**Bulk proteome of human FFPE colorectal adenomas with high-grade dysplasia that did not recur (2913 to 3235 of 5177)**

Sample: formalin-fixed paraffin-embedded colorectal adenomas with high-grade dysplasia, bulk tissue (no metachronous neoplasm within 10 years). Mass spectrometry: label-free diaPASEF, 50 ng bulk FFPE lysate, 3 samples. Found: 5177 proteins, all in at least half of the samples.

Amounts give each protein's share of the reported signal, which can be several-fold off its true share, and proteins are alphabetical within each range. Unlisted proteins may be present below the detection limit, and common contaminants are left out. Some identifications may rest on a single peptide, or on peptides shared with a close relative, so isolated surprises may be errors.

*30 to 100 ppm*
Symbol,Accession,Protein
AAMP,C9JG97,Angio-associated migratory cell protein
AARSD1,Q9BTE6,Alanyl-tRNA editing protein Aarsd1
ABCC1,P33527,Multidrug resistance-associated protein 1
ABHD10,Q9NUJ1,"Palmitoyl-protein thioesterase ABHD10, mitochondrial"
ACAA1,P09110,"3-ketoacyl-CoA thiolase, peroxisomal"
ACACA,Q13085,Acetyl-CoA carboxylase 1
ACAD8,Q9UKU7,"Isobutyryl-CoA dehydrogenase, mitochondrial"
ACSM3,Q53FZ2,"Acyl-coenzyme A synthetase ACSM3, mitochondrial"
ACSM4,P0C7M7,"Acyl-coenzyme A synthetase ACSM4, mitochondrial"
ADI1,Q9BV57,Acireductone dioxygenase
ADIRF,Q15847,Adipogenesis regulatory factor
AEBP1,Q8IUX7,Adipocyte enhancer-binding protein 1
AIF1,P55008,Allograft inflammatory factor 1
AIMP2,Q13155,Aminoacyl tRNA synthase complex-interacting multifunctional protein 2
AKAP13,Q12802,A-kinase anchor protein 13
ALCAM,Q13740,CD166 antigen
ALG2,Q9H553,"Alpha-1,3/1,6-mannosyltransferase ALG2"
ARHGAP17,Q68EM7,Rho GTPase-activating protein 17
ARHGAP4,P98171,Rho GTPase-activating protein 4
ARHGEF2,V9GYM8,Rho guanine nucleotide exchange factor 2
ARHGEF7,B1ALK7,Rho guanine nucleotide exchange factor 7
ARPIN,Q7Z6K5,Arpin
ATE1,O95260,Arginyl-tRNA--protein transferase 1
ATL3,Q6DD88,Atlastin-3
ATP4A,P20648,Potassium-transporting ATPase alpha chain 1
ATP5MK,Q96IX5,"ATP synthase F(0) complex subunit k, mitochondrial"
ATXN10,Q9UBB4,Ataxin-10
BACC1,Q8IXM2,BPTF-associated chromatin complex component 1
BACH1,O14867,Transcription regulator protein BACH1
BCL9L,Q86UU0,B-cell CLL/lymphoma 9-like protein
BIRC2,Q13490,Baculoviral IAP repeat-containing protein 2
BNIP1,Q12981,Vesicle transport protein SEC20
BRCC3,A0A0D9SF50,
C1orf198,Q9H425,Uncharacterized protein C1orf198
C1QC,P02747,Complement C1q subcomponent subunit C
C6orf89,Q6UWU4,Bombesin receptor-activated protein C6orf89
C8G,P07360,Complement component C8 gamma chain
CADPS,F1T0E5,Calcium dependent secretion activator
CAMK2A,Q9UQM7,Calcium/calmodulin-dependent protein kinase type II subunit alpha
CAMSAP3,Q9P1Y5,Calmodulin-regulated spectrin-associated protein 3
CANT1,Q8WVQ1,Soluble calcium-activated nucleotidase 1
CBR4,Q8N4T8,3-oxoacyl-[acyl-carrier-protein] reductase
CCDC47,Q96A33,PAT complex subunit CCDC47
CCDC88B,A6NC98,Coiled-coil domain-containing protein 88B
CCDC93,Q567U6,Coiled-coil domain-containing protein 93
CCNK,O75909,Cyclin-K
CDK5RAP3,Q96JB5,CDK5 regulatory subunit-associated protein 3
CDK7,D6R9G1,Cyclin-dependent kinase 7
CDKN2AIP,Q9NXV6,CDKN2A-interacting protein
CEP290,O15078,Centrosomal protein of 290 kDa
CIAO2A,Q9H5X1,Cytosolic iron-sulfur assembly component 2A
CLPX,O76031,"ATP-dependent clpX-like chaperone, mitochondrial"
CNOT10,Q9H9A5,CCR4-NOT transcription complex subunit 10
COG3,Q96JB2,Conserved oligomeric Golgi complex subunit 3
COG6,Q9Y2V7,Conserved oligomeric Golgi complex subunit 6
COMT,P21964,Catechol O-methyltransferase
COP1,Q8NHY2,E3 ubiquitin-protein ligase COP1
COPS5,Q92905,COP9 signalosome complex subunit 5
COQ6,Q9Y2Z9,"Ubiquinone biosynthesis monooxygenase COQ6, mitochondrial"
COX15,Q7KZN9,Heme A synthase COX15
CPE,P16870,Carboxypeptidase E
CPSF1,Q10570,Cleavage and polyadenylation specificity factor subunit 1
CPSF2,Q9P2I0,Cleavage and polyadenylation specificity factor subunit 2
CRACD,F5H1N7,Capping protein inhibiting regulator of actin dynamics
CREB1,P16220,Cyclic AMP-responsive element-binding protein 1
CSNK1D,P48730,Casein kinase I isoform delta
CTDP1,Q9Y5B0,RNA polymerase II subunit A C-terminal domain phosphatase
CXADR,P78310,Coxsackievirus and adenovirus receptor
CYBRD1,Q53TN4,Plasma membrane ascorbate-dependent reductase CYBRD1
CYP2W1,Q8TAV3,Cytochrome P450 2W1
CYP4X1,Q8N118,Cytochrome P450 4X1
DACH1,Q9UI36,Dachshund homolog 1
DBT,P11182,"Lipoamide acyltransferase component of branched-chain alpha-keto acid dehydrogenase complex, mitochondrial"
DDC,P20711,Aromatic-L-amino-acid decarboxylase
DDX41,J3KNN5,
DDX56,Q9NY93,Probable ATP-dependent RNA helicase DDX56
DENR,O43583,Density-regulated protein
DIDO1,Q9BTC0,Death-inducer obliterator 1
DNAJC7,Q99615,DnaJ homolog subfamily C member 7
DOCK7,Q96N67,Dedicator of cytokinesis protein 7
DUS3L,Q96G46,tRNA-dihydrouridine(47) synthase [NAD(P)(+)]-like
ECM1,Q16610,Extracellular matrix protein 1
EFR3A,Q14156,Protein EFR3 homolog A
EIF2B3,Q9NR50,Translation initiation factor eIF2B subunit gamma
EIF2B4,Q9UI10,Translation initiation factor eIF2B subunit delta
ELMOD2,Q8IZ81,ELMO domain-containing protein 2
EMC4,Q5J8M3,ER membrane protein complex subunit 4
ENAH,Q8N8S7,Protein enabled homolog
EPDR1,Q9UM22,Mammalian ependymin-related protein 1
EPG5,Q9HCE0,Ectopic P granules protein 5 homolog
EPS15L1,Q9UBC2,Epidermal growth factor receptor substrate 15-like 1
EVL,Q9UI08,Ena/VASP-like protein
EXOC1,Q9NV70,Exocyst complex component 1
EXOC3,O60645,Exocyst complex component 3
FAHD2A,Q96GK7,"Oxaloacetate tautomerase FAHD2A, mitochondrial"
FAM3C,Q92520,Protein FAM3C
FARP1,Q9Y4F1,"FERM, ARHGEF and pleckstrin domain-containing protein 1"
FBN2,A0A087WYV8,
FCER1G,P30273,High affinity immunoglobulin epsilon receptor subunit gamma
FCHO2,Q0JRZ9,F-BAR domain only protein 2
FHIT,P49789,Bis(5'-adenosyl)-triphosphatase
FHL1,Q13642,Four and a half LIM domains protein 1
FHL3,Q13643,Four and a half LIM domains protein 3
FKBP8,Q14318,Peptidyl-prolyl cis-trans isomerase FKBP8
FMR1,Q06787,Fragile X messenger ribonucleoprotein 1
FNDC3A,Q9Y2H6,Fibronectin type-III domain-containing protein 3A
GALC,P54803,Galactocerebrosidase
GALNT3,Q14435,Polypeptide N-acetylgalactosaminyltransferase 3
GALNT5,Q7Z7M9,Polypeptide N-acetylgalactosaminyltransferase 5
GAPVD1,Q14C86,GTPase-activating protein and VPS9 domain-containing protein 1
GBE1,Q04446,"1,4-alpha-glucan-branching enzyme"
GBP1,P32455,Guanylate-binding protein 1
GEMIN4,I3L2C7,Gem nuclear organelle associated protein 4
GET4,Q7L5D6,Golgi to ER traffic protein 4 homolog
GGA3,Q9NZ52,ADP-ribosylation factor-binding protein GGA3
GIGYF1,O75420,GRB10-interacting GYF protein 1
GIGYF2,Q6Y7W6,GRB10-interacting GYF protein 2
GIMAP4,Q9NUV9,GTPase IMAP family member 4
GIPC2,Q8TF65,PDZ domain-containing protein GIPC2
GIT1,Q9Y2X7,ARF GTPase-activating protein GIT1
GLTP,Q9NZD2,Glycolipid transfer protein
GOLM1,Q8NBJ4,Golgi membrane protein 1
GOLPH3L,Q9H4A5,Golgi phosphoprotein 3-like
GRK2,P25098,Beta-adrenergic receptor kinase 1
GSKIP,Q9P0R6,GSK3B-interacting protein
GSTM3,P21266,Glutathione S-transferase Mu 3
GTPBP6,O43824,Putative GTP-binding protein 6
H7BYZ3,H7BYZ3,EF-hand domain-containing protein
HBG1,P69891,Hemoglobin subunit gamma-1
HBS1L,Q9Y450,HBS1-like protein
HDHD2,Q9H0R4,Haloacid dehalogenase-like hydrolase domain-containing protein 2
HECTD3,Q5T447,E3 ubiquitin-protein ligase HECTD3
HIBCH,Q6NVY1,"3-hydroxyisobutyryl-CoA hydrolase, mitochondrial"
HOOK1,Q9UJC3,Protein Hook homolog 1
HPCAL1,E9PC71,Hippocalcin-like protein 1
IDH3G,P51553,"Isocitrate dehydrogenase [NAD] subunit gamma, mitochondrial"
IL4I1,Q96RQ9,L-amino-acid oxidase
ITPRID2,P28290,Protein ITPRID2
KDM1A,O60341,Lysine-specific histone demethylase 1A
KDSR,Q06136,3-ketodihydrosphingosine reductase
KLF5,Q13887,Krueppel-like factor 5
LANCL2,Q9NS86,LanC-like protein 2
LCLAT1,Q6UWP7,Lysocardiolipin acyltransferase 1
LEFTY1,O75610,Left-right determination factor 1
LIN7A,H0YIA8,"Lin-7 homolog A, crumbs cell polarity complex component"
LRRK1,Q38SD2,Leucine-rich repeat serine/threonine-protein kinase 1
LSG1,Q9H089,Large subunit GTPase 1 homolog
LTBP2,Q14767,Latent-transforming growth factor beta-binding protein 2
LTC4S,Q16873,Leukotriene C4 synthase
LY75,O60449,Lymphocyte antigen 75
LYSMD2,Q8IV50,LysM and putative peptidoglycan-binding domain-containing protein 2
LZIC,Q8WZA0,Protein LZIC
MAD1L1,Q9Y6D9,Mitotic spindle assembly checkpoint protein MAD1
METTL16,Q86W50,RNA N(6)-adenosine-methyltransferase METTL16
MIA2,Q96PC5,Melanoma inhibitory activity protein 2
MIF,P14174,Macrophage migration inhibitory factor
MLPH,Q9BV36,Melanophilin
MMS19,Q96T76,MMS19 nucleotide excision repair protein homolog
MMUT,P22033,"Methylmalonyl-CoA mutase, mitochondrial"
MPI,P34949,Mannose-6-phosphate isomerase
MPZL1,O95297,Myelin protein zero-like protein 1
MRM3,Q9HC36,"rRNA methyltransferase 3, mitochondrial"
MRPL14,Q6P1L8,Large ribosomal subunit protein uL14m
MRPL46,Q9H2W6,Large ribosomal subunit protein mL46
MRPS11,P82912,Small ribosomal subunit protein uS11m
MRPS18B,Q9Y676,Small ribosomal subunit protein mS40
MTX1,Q13505,Metaxin-1
NAAA,Q02083,N-acylethanolamine-hydrolyzing acid amidase
NADK2,Q4G0N4,"NAD kinase 2, mitochondrial"
NAT1,P18440,Arylamine N-acetyltransferase 1
NBEAL2,Q6ZNJ1,Neurobeachin-like protein 2
NCOR1,O75376,Nuclear receptor corepressor 1
NDUFA5,Q16718,NADH dehydrogenase [ubiquinone] 1 alpha subcomplex subunit 5
NDUFA8,P51970,NADH dehydrogenase [ubiquinone] 1 alpha subcomplex subunit 8
NDUFB1,O75438,NADH dehydrogenase [ubiquinone] 1 beta subcomplex subunit 1
NECAP1,Q8NC96,Adaptin ear-binding coat-associated protein 1
NEDD4,P46934,E3 ubiquitin-protein ligase NEDD4
NEDD4L,Q96PU5,E3 ubiquitin-protein ligase NEDD4-like
NEK9,Q8TD19,Serine/threonine-protein kinase Nek9
NEMF,O60524,Ribosome quality control complex subunit NEMF
NFYC,Q13952,Nuclear transcription factor Y subunit gamma
NOL7,Q9UMY1,U3 small nucleolar RNA-associated protein NOL7
NOP14,P78316,Nucleolar protein 14
NT5DC3,Q86UY8,5'-nucleotidase domain-containing protein 3
NUBPL,Q8TB37,Iron-sulfur cluster transfer protein NUBPL
NUDT19,A8MXV4,Acyl-coenzyme A diphosphatase NUDT19
NUP43,Q8NFH3,Nucleoporin Nup43
NUP54,Q7Z3B4,Nucleoporin p54
OAS3,Q9Y6K5,2'-5'-oligoadenylate synthase 3
OCIAD2,Q56VL3,OCIA domain-containing protein 2
OTUD6B,Q8N6M0,Deubiquitinase OTUD6B
OXCT1,P55809,"Succinyl-CoA:3-ketoacid coenzyme A transferase 1, mitochondrial"
PACS1,Q6VY07,Phosphofurin acidic cluster sorting protein 1
PAK4,O96013,Serine/threonine-protein kinase PAK 4
PARP10,Q53GL7,Protein mono-ADP-ribosyltransferase PARP10
PBLD,P30039,Phenazine biosynthesis-like domain-containing protein
PBXIP1,Q96AQ6,Pre-B-cell leukemia transcription factor-interacting protein 1
PCYT2,Q99447,Ethanolamine-phosphate cytidylyltransferase
PDCL3,Q9H2J4,Phosducin-like protein 3
PDE8A,O60658,"High affinity cAMP-specific and IBMX-insensitive 3',5'-cyclic phosphodiesterase 8A"
PDK1,Q15118,"[Pyruvate dehydrogenase (acetyl-transferring)] kinase isozyme 1, mitochondrial"
PDPR,Q8NCN5,"Pyruvate dehydrogenase phosphatase regulatory subunit, mitochondrial"
PDS5A,Q29RF7,Sister chromatid cohesion protein PDS5 homolog A
PDS5B,Q9NTI5,Sister chromatid cohesion protein PDS5 homolog B
PEX5,P50542,Peroxisomal targeting signal 1 receptor
PFDN6,O15212,Prefoldin subunit 6
PHIP,Q8WWQ0,PH-interacting protein
PIBF1,Q8WXW3,Progesterone-induced-blocking factor 1
PIN4,Q9Y237,Peptidyl-prolyl cis-trans isomerase NIMA-interacting 4
PLG,P00747,Plasminogen
POLD1,P28340,DNA polymerase delta catalytic subunit
POLD2,A0A087WWF6,DNA polymerase delta subunit 2
POLDIP2,Q9Y2S7,Polymerase delta-interacting protein 2
PPAN-P2RY11,A0A0B4J1V8,HCG2039996
PPIE,Q9UNP9,Peptidyl-prolyl cis-trans isomerase E
PPIL4,Q8WUA2,Peptidyl-prolyl cis-trans isomerase-like 4
PPM1H,Q9ULR3,Protein phosphatase 1H
PPP2R5D,Q14738,Serine/threonine-protein phosphatase 2A 56 kDa regulatory subunit delta isoform
PPP2R5E,Q16537,Serine/threonine-protein phosphatase 2A 56 kDa regulatory subunit epsilon isoform
PPP6R3,H7BXH2,Protein phosphatase 6 regulatory subunit 3
PRKAR1A,P10644,cAMP-dependent protein kinase type I-alpha regulatory subunit
PRKCA,P17252,Protein kinase C alpha type
PROCR,Q9UNN8,Endothelial protein C receptor
PRUNE2,Q8WUY3,Protein prune homolog 2
PSPH,P78330,Phosphoserine phosphatase
PTPN12,Q05209,Tyrosine-protein phosphatase non-receptor type 12
PURA,Q00577,Transcriptional activator protein Pur-alpha
PWP2,Q15269,Periodic tryptophan protein 2 homolog
RABEP1,Q15276,Rab GTPase-binding effector protein 1
RALGAPB,Q86X10,Ral GTPase-activating protein subunit beta
RANBP3,Q9H6Z4,Ran-binding protein 3
RBM17,Q96I25,Splicing factor 45
RBM28,Q9NW13,RNA-binding protein 28
RBM34,P42696,RNA-binding protein 34
RBM7,J3KPD3,RNA-binding protein 7
RHOT1,H7BXZ6,Mitochondrial Rho GTPase
RPA3,P35244,Replication protein A 14 kDa subunit
RPF2,Q9H7B2,Ribosome production factor 2 homolog
RPIA,P49247,Ribose-5-phosphate isomerase
RPL18A,Q02543,Large ribosomal subunit protein eL20
RPL7L1,Q6DKI1,Ribosomal protein uL30-like
RPRD2,Q5VT52,Regulation of nuclear pre-mRNA domain-containing protein 2
RPS6KA1,Q15418,Ribosomal protein S6 kinase alpha-1
RTCA,O00442,RNA 3'-terminal phosphate cyclase
RWDD4,Q6NW29,RWD domain-containing protein 4
SAA2-SAA4,A0A096LPE2,SAA2-SAA4 readthrough
SAR1B,Q9Y6B6,Small COPII coat GTPase SAR1B
SARS2,B4DJM9,"Seryl-tRNA synthetase 2, mitochondrial"
SCAMP3,O14828,Secretory carrier-associated membrane protein 3
SCYL1,E9PPN3,N-terminal kinase-like protein
SEC11C,Q9BY50,Signal peptidase complex catalytic subunit SEC11C
SELENOM,Q8WWX9,Selenoprotein M
SEMA4B,Q9NPR2,Semaphorin-4B
SEPHS1,P49903,"Selenide, water dikinase 1"
SF3B6,Q9Y3B4,Splicing factor 3B subunit 6
SLC35E2A,P0CK97,Solute carrier family 35 member E2A
SMIM20,Q8N5G0,Small integral membrane protein 20
SMPD4,Q9NXE4,Sphingomyelin phosphodiesterase 4
SNAPIN,O95295,SNARE-associated protein Snapin
SNF8,Q96H20,Vacuolar-sorting protein SNF8
SNX4,O95219,Sorting nexin-4
SORL1,Q92673,Sortilin-related receptor
SPINK1,P00995,Serine protease inhibitor Kazal-type 1
SPTA1,P02549,"Spectrin alpha chain, erythrocytic 1"
SRP54,P61011,Signal recognition particle subunit SRP54
SRSF2,Q01130,Serine/arginine-rich splicing factor 2
SS18,J3QQW2,SS18 subunit of BAF chromatin remodeling complex
SSR3,Q9UNL2,Translocon-associated protein subunit gamma
SSX2IP,Q9Y2D8,Afadin- and alpha-actinin-binding protein
ST6GALNAC1,Q9NSC7,"Alpha-N-acetylgalactosaminide alpha-2,6-sialyltransferase 1"
STAMBP,O95630,STAM-binding protein
STXBP5,Q5T5C0,Syntaxin-binding protein 5
SUMF2,Q8NBJ7,Inactive C-alpha-formylglycine-generating enzyme 2
SURF1,Q15526,Surfeit locus protein 1
SWAP70,Q9UH65,Switch-associated protein 70
TBC1D17,Q9HA65,TBC1 domain family member 17
TBC1D9B,Q66K14,TBC1 domain family member 9B
TDP2,O95551,Tyrosyl-DNA phosphodiesterase 2
TEP1,Q99973,Telomerase protein component 1
TFIP11,Q9UBB9,Tuftelin-interacting protein 11
TGFB1I1,O43294,Transforming growth factor beta-1-induced transcript 1 protein
THOC6,Q86W42,THO complex subunit 6
THOP1,P52888,Thimet oligopeptidase
TIMM10,P62072,Mitochondrial import inner membrane translocase subunit Tim10
TIMM29,Q9BSF4,Mitochondrial import inner membrane translocase subunit Tim29
TIMM8A,O60220,Mitochondrial import inner membrane translocase subunit Tim8 A
TJP3,O95049,Tight junction protein ZO-3
TMED2,Q15363,Transmembrane emp24 domain-containing protein 2
TMEM230,Q96A57,Transmembrane protein 230
TMX3,Q96JJ7,Protein disulfide-isomerase TMX3
TOMM22,Q9NS69,Mitochondrial import receptor subunit TOM22 homolog
TPRN,Q4KMQ1,Taperin
TRADD,Q15628,Tumor necrosis factor receptor type 1-associated DEATH domain protein
TRIM23,P36406,E3 ubiquitin-protein ligase TRIM23
TSC2,H3BMQ0,Tuberin
TTC1,Q99614,Tetratricopeptide repeat protein 1
TTC19,Q6DKK2,"Tetratricopeptide repeat protein 19, mitochondrial"
TUBAL3,A6NHL2,Tubulin alpha chain-like 3
TUBGCP2,Q9BSJ2,Gamma-tubulin complex component 2
UBE2R2,Q712K3,Ubiquitin-conjugating enzyme E2 R2
UBXN7,O94888,UBX domain-containing protein 7
UGT2B17,O75795,UDP-glucuronosyltransferase 2B17
USP15,Q9Y4E8,Ubiquitin carboxyl-terminal hydrolase 15
USP24,Q9UPU5,Ubiquitin carboxyl-terminal hydrolase 24
VBP1,P61758,Prefoldin subunit 3
VMA21,Q3ZAQ7,Vacuolar ATPase assembly integral membrane protein VMA21
VPS18,Q9P253,Vacuolar protein sorting-associated protein 18 homolog
VPS33B,Q9H267,Vacuolar protein sorting-associated protein 33B
VPS52,Q8N1B4,Vacuolar protein sorting-associated protein 52 homolog
VTI1A,Q96AJ9,Vesicle transport through interaction with t-SNAREs homolog 1A
VWA1,Q6PCB0,von Willebrand factor A domain-containing protein 1
VWA2,Q5GFL6,von Willebrand factor A domain-containing protein 2
WASHC4,Q2M389,WASH complex subunit 4
WASHC5,Q12768,WASH complex subunit 5
WDR36,Q8NI36,WD repeat-containing protein 36
WDR46,O15213,WD repeat-containing protein 46
XPO4,Q9C0E2,Exportin-4
YARS2,Q9Y2Z4,"Tyrosine--tRNA ligase, mitochondrial"
YIPF4,Q9BSR8,Protein YIPF4
ZC3H14,Q6PJT7,Zinc finger CCCH domain-containing protein 14
ZCCHC8,Q6NZY4,Zinc finger CCHC domain-containing protein 8
ZNF608,Q9ULD9,Zinc finger protein 608
ZPR1,O75312,Zinc finger protein ZPR1